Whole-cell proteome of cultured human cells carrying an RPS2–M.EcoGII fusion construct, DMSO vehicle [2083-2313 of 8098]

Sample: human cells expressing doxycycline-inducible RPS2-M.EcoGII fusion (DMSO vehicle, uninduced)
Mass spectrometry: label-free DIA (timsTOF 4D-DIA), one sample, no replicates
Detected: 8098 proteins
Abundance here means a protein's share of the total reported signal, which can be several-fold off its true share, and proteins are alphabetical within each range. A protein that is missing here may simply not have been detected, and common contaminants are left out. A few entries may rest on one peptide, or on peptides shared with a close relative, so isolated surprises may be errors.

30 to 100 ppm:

| Symbol | Protein |
| --- | --- |
| ABI2/ABI1 | Abl interactor 2 |
| ACTR10 | Actin-related protein 10 |
| ADI1 | Acireductone dioxygenase |
| ADPRS | ADP-ribosylhydrolase ARH3 |
| AK6 | Adenylate kinase isoenzyme 6 |
| ALDH6A1 | Methylmalonate-semialdehyde/malonate-semialdehyde dehydrogenase [acylating], mitochondrial |
| ALG1 | Chitobiosyldiphosphodolichol beta-mannosyltransferase |
| AMOT | Angiomotin |
| ANP32E | Acidic leucine-rich nuclear phosphoprotein 32 family member E |
| ARHGEF7 | Rho guanine nucleotide exchange factor 7 |
| ARL6IP5 | PRA1 family protein 3 |
| ASH2L | Set1/Ash2 histone methyltransferase complex subunit ASH2 |
| ASPH | Aspartyl/asparaginyl beta-hydroxylase |
| ATAD2B | ATPase family AAA domain-containing protein 2B |
| ATG16L1 | Autophagy-related protein 16-1 |
| ATP6V1H | V-type proton ATPase subunit H |
| AURKAIP1 | Small ribosomal subunit protein mS38 |
| BCAT1 | Branched-chain-amino-acid aminotransferase, cytosolic |
| BRD8 | Bromodomain-containing protein 8 |
| BTAF1 | TATA-binding protein-associated factor 172 |
| C2orf49 | Ashwin |
| CAPNS1 | Calpain small subunit 1 |
| CASP2 | Caspase-2 |
| CCDC47 | PAT complex subunit CCDC47 |
| CD9 | CD9 antigen |
| CDC27 | Cell division cycle protein 27 homolog |
| CDK6 | Cyclin-dependent kinase 6 |
| CEBPZ | CCAAT/enhancer-binding protein zeta |
| CEP170 | Centrosomal protein of 170 kDa |
| CIP2A | Protein CIP2A |
| CLNS1A | Methylosome subunit pICln |
| CLP1 | Polyribonucleotide 5'-hydroxyl-kinase Clp1 |
| CNOT9 | CCR4-NOT transcription complex subunit 9 |
| COPS5 | COP9 signalosome complex subunit 5 |
| COPZ1 | Coatomer subunit zeta-1 |
| CPSF3 | Cleavage and polyadenylation specificity factor subunit 3 |
| CTCF | Transcriptional repressor CTCF |
| CTNNB1 | Catenin beta-1 |
| CTNNBL1 | Beta-catenin-like protein 1 |
| CTR9 | RNA polymerase-associated protein CTR9 homolog |
| CTU2 | Cytoplasmic tRNA 2-thiolation protein 2 |
| CUL3 | Cullin-3 |
| CUL5 | Cullin-5 |
| DCAF8 | DDB1- and CUL4-associated factor 8 |
| DCTN2 | Dynactin subunit 2 |
| DCUN1D4/DCUN1D5 | DCN1-like protein 4 |
| DDAH1 | N(G),N(G)-dimethylarginine dimethylaminohydrolase 1 |
| DIMT1 | Dimethyladenosine transferase |
| DNAAF5 | Dynein axonemal assembly factor 5 |
| DPCD | Protein DPCD |
| DPP3 | Dipeptidyl peptidase 3 |
| DRG2 | Developmentally-regulated GTP-binding protein 2 |
| EEFSEC | Selenocysteine-specific elongation factor |
| EIF4A2 | Eukaryotic initiation factor 4A-II |
| ELOC | Elongin-C |
| ELP2 | Elongator complex protein 2 |
| ELP3 | Elongator complex protein 3 |
| EMC4 | ER membrane protein complex subunit 4 |
| ESYT2 | Extended synaptotagmin-2 |
| EXOC2 | Exocyst complex component 2 |
| EXOSC8 | Exosome complex component RRP43 |
| EZH2 | Histone-lysine N-methyltransferase EZH2 |
| FANCI | Fanconi anemia group I protein |
| FAR1 | Fatty acyl-CoA reductase 1 |
| FERMT2/FERMT1 | Fermitin family homolog 2 |
| FKBP8 | Peptidyl-prolyl cis-trans isomerase FKBP8 |
| FNTA | Protein farnesyltransferase/geranylgeranyltransferase type-1 subunit alpha |
| GALNT7 | N-acetylgalactosaminyltransferase 7 |
| GATAD2A | Transcriptional repressor p66-alpha |
| GJA1 | Gap junction alpha-1 protein |
| GLTP | Glycolipid transfer protein |
| GNAI1 | Guanine nucleotide-binding protein G(i) subunit alpha-1 |
| GPD1L | Glycerol-3-phosphate dehydrogenase 1-like protein |
| GPN3 | GPN-loop GTPase 3 |
| GRAMD1C | Protein Aster-C |
| GTF3C3 | General transcription factor 3C polypeptide 3 |
| GTF3C4 | General transcription factor 3C polypeptide 4 |
| HACD2 | Very-long-chain (3R)-3-hydroxyacyl-CoA dehydratase 2 |
| HDDC2 | 5'-deoxynucleotidase HDDC2 |
| HIP1R | Huntingtin-interacting protein 1-related protein |
| HLA-B/HLA-A | HLA class I histocompatibility antigen, B alpha chain |
| HOOK1 | Protein Hook homolog 1 |
| HPF1 | Histone PARylation factor 1 |
| HSD17B11 | Estradiol 17-beta-dehydrogenase 11 |
| IDH2 | Isocitrate dehydrogenase [NADP], mitochondrial |
| IER3IP1 | Immediate early response 3-interacting protein 1 |
| IGF2BP2 | Insulin-like growth factor 2 mRNA-binding protein 2 |
| IKBIP | Inhibitor of nuclear factor kappa-B kinase-interacting protein |
| ILK | Scaffold protein ILK |
| IRAK1 | Interleukin-1 receptor-associated kinase 1 |
| IRF2BP1 | Interferon regulatory factor 2-binding protein 1 |
| ISYNA1 | Inositol-3-phosphate synthase 1 |
| JAM3 | Junctional adhesion molecule C |
| KATNA1 | Katanin p60 ATPase-containing subunit A1 |
| KIF14 | Kinesin-like protein KIF14 |
| KRTCAP2 | Dolichyl-diphosphooligosaccharide--protein glycosyltransferase subunit KCP2 |
| KTN1 | Kinectin |
| LACTB2 | Endoribonuclease LACTB2 |
| LIN28B | Protein lin-28 homolog B |
| LRATD2 | Protein LRATD2 |
| LRBA | Lipopolysaccharide-responsive and beige-like anchor protein |
| LRWD1 | Leucine-rich repeat and WD repeat-containing protein 1 |
| LSM14A | Protein LSM14 homolog A |
| LSM2 | U6 snRNA-associated Sm-like protein LSm2 |
| MANSC4 | MANSC domain-containing protein 4 |
| MAP7D1 | MAP7 domain-containing protein 1 |
| MDC1 | Mediator of DNA damage checkpoint protein 1 |
| MIX23 | Protein MIX23 |
| MRPL14 | Large ribosomal subunit protein uL14m |
| MRPL22 | Large ribosomal subunit protein uL22m |
| MRPL27 | Large ribosomal subunit protein bL27m |
| MRPL39 | Large ribosomal subunit protein mL39 |
| MRPL43 | Large ribosomal subunit protein mL43 |
| MRPL44 | Large ribosomal subunit protein mL44 |
| MYL6 | Myosin light polypeptide 6 |
| NAA20 | N-alpha-acetyltransferase 20 |
| NAA25 | N-alpha-acetyltransferase 25, NatB auxiliary subunit |
| NAA35 | N-alpha-acetyltransferase 35, NatC auxiliary subunit |
| NCAPH | Condensin complex subunit 2 |
| NCBP1 | Nuclear cap-binding protein subunit 1 |
| NDUFA8 | NADH dehydrogenase [ubiquinone] 1 alpha subcomplex subunit 8 |
| NDUFC2 | NADH dehydrogenase [ubiquinone] 1 subunit C2 |
| NELFCD | Negative elongation factor C/D |
| NIT1 | Deaminated glutathione amidase |
| NIT2 | Omega-amidase NIT2 |
| NOM1 | Nucleolar MIF4G domain-containing protein 1 |
| NOSIP | Nitric oxide synthase-interacting protein |
| NPTN | Neuroplastin |
| NT5DC1 | 5'-nucleotidase domain-containing protein 1 |
| NUDT3 | Diphosphoinositol polyphosphate phosphohydrolase 1 |
| NUP35 | Nucleoporin NUP35 |
| OXA1L | Mitochondrial inner membrane protein OXA1L |
| PAAF1 | Proteasomal ATPase-associated factor 1 |
| PALLD | Palladin |
| PARD6G/PARD6A/PARD6B | Partitioning defective 6 homolog gamma |
| PARP2 | Poly [ADP-ribose] polymerase 2 |
| PDHX | Pyruvate dehydrogenase protein X component, mitochondrial |
| PDK3 | [Pyruvate dehydrogenase (acetyl-transferring)] kinase isozyme 3, mitochondrial |
| PDS5B | Sister chromatid cohesion protein PDS5 homolog B |
| PHF23 | PHD finger protein 23 |
| PIGK | GPI-anchor transamidase |
| PIP4K2A/PIP4K2B | Phosphatidylinositol 5-phosphate 4-kinase type-2 alpha |
| PITRM1 | Presequence protease, mitochondrial |
| PLIN3 | Perilipin-3 |
| PLOD1 | Procollagen-lysine,2-oxoglutarate 5-dioxygenase 1 |
| PLOD2 | Procollagen-lysine,2-oxoglutarate 5-dioxygenase 2 |
| POLA1 | DNA polymerase alpha catalytic subunit |
| POLA2 | DNA polymerase alpha subunit B |
| POLDIP2 | Polymerase delta-interacting protein 2 |
| POLR1A | DNA-directed RNA polymerase I subunit RPA1 |
| POLR3C | DNA-directed RNA polymerase III subunit RPC3 |
| PPIE | Peptidyl-prolyl cis-trans isomerase E |
| PPME1 | Protein phosphatase methylesterase 1 |
| PPP1R8 | Nuclear inhibitor of protein phosphatase 1 |
| PPWD1 | Peptidylprolyl isomerase domain and WD repeat-containing protein 1 |
| PRKAR1A | cAMP-dependent protein kinase type I-alpha regulatory subunit |
| PRKRA | Interferon-inducible double-stranded RNA-dependent protein kinase activator A |
| PRMT3 | Protein arginine N-methyltransferase 3 |
| PTPN23 | Tyrosine-protein phosphatase non-receptor type 23 |
| PUS1 | Pseudouridylate synthase 1 homolog |
| RAB34 | Ras-related protein Rab-34 |
| RAB3D/RAB3B/RAB3C | Ras-related protein Rab-3D |
| RAD21 | Double-strand-break repair protein rad21 homolog |
| RANBP3 | Ran-binding protein 3 |
| RBMX2 | RNA-binding motif protein, X-linked 2 |
| RBPJL/RBPJ | Recombining binding protein suppressor of hairless-like protein |
| REEP5 | Receptor expression-enhancing protein 5 |
| RER1 | Protein RER1 |
| RFC1 | Replication factor C subunit 1 |
| RFT1 | Man(5)GlcNAc(2)-PP-dolichol translocation protein RFT1 |
| RIF1 | Telomere-associated protein RIF1 |
| RNASEH2A | Ribonuclease H2 subunit A |
| RNF114 | E3 ubiquitin-protein ligase RNF114 |
| RNF2 | E3 ubiquitin-protein ligase RING2 |
| RNF214 | RING finger protein 214 |
| ROMO1 | Reactive oxygen species modulator 1 |
| RP2 | Protein XRP2 |
| RUFY1 | RUN and FYVE domain-containing protein 1 |
| SCO1 | Protein SCO1 homolog, mitochondrial |
| SCO2 | Protein SCO2 homolog, mitochondrial |
| SEC24A | Protein transport protein Sec24A |
| SH3PXD2B | SH3 and PX domain-containing protein 2B |
| SHPK | Sedoheptulokinase |
| SHTN1 | Shootin-1 |
| SLC25A1 | Tricarboxylate transport protein, mitochondrial |
| SLK | STE20-like serine/threonine-protein kinase |
| SMAP2 | Stromal membrane-associated protein 2 |
| SNIP1 | Smad nuclear-interacting protein 1 |
| SQSTM1 | Sequestosome-1 |
| SRCAP | Helicase SRCAP |
| SSU72 | RNA polymerase II subunit A C-terminal domain phosphatase SSU72 |
| STOM | Stomatin |
| STRIP1 | Striatin-interacting protein 1 |
| SUPV3L1 | ATP-dependent RNA helicase SUPV3L1, mitochondrial |
| TAF15 | TATA-binding protein-associated factor 2N |
| TAX1BP3 | Tax1-binding protein 3 |
| TBC1D4 | TBC1 domain family member 4 |
| TBRG4 | FAST kinase domain-containing protein 4 |
| TCF25 | Ribosome quality control complex subunit TCF25 |
| TDP2 | Tyrosyl-DNA phosphodiesterase 2 |
| TIGAR | Fructose-2,6-bisphosphatase TIGAR |
| TIMM13 | Mitochondrial import inner membrane translocase subunit Tim13 |
| TIMM17B | Mitochondrial import inner membrane translocase subunit Tim17-B |
| TJP2 | Tight junction protein 2 |
| TM2D3 | TM2 domain-containing protein 3 |
| TMEM123 | Porimin |
| TMEM230 | Transmembrane protein 230 |
| TMEM38B | Trimeric intracellular cation channel type B |
| TMEM70 | Transmembrane protein 70, mitochondrial |
| TMX3 | Protein disulfide-isomerase TMX3 |
| TOR1AIP1 | Torsin-1A-interacting protein 1 |
| TRAPPC4 | Trafficking protein particle complex subunit 4 |
| TRIM27 | Zinc finger protein RFP |
| TRMT1L | tRNA (guanine(27)-N(2))-dimethyltransferase |
| TXNL4A | Thioredoxin-like protein 4A |
| UBAC2 | Ubiquitin-associated domain-containing protein 2 |
| UBE2Q2/UBE2Q1 | Ubiquitin-conjugating enzyme E2 Q2 |
| UBE3C | Ubiquitin-protein ligase E3C |
| UBR5 | E3 ubiquitin-protein ligase UBR5 |
| UFL1 | E3 UFM1-protein ligase 1 |
| USP24 | Ubiquitin carboxyl-terminal hydrolase 24 |
| USP34 | Ubiquitin carboxyl-terminal hydrolase 34 |
| UTP14A | U3 small nucleolar RNA-associated protein 14 homolog A |
| UTP20 | Small subunit processome component 20 homolog |
| VKORC1L1 | Vitamin K epoxide reductase complex subunit 1-like protein 1 |
| WASF2 | Actin-binding protein WASF2 |
| WDFY1 | WD repeat and FYVE domain-containing protein 1 |
| WDR48 | WD repeat-containing protein 48 |
| WTAP | Pre-mRNA-splicing regulator WTAP |
| YY2/YY1 | Transcription factor YY2 |
| ZBTB10 | Zinc finger and BTB domain-containing protein 10 |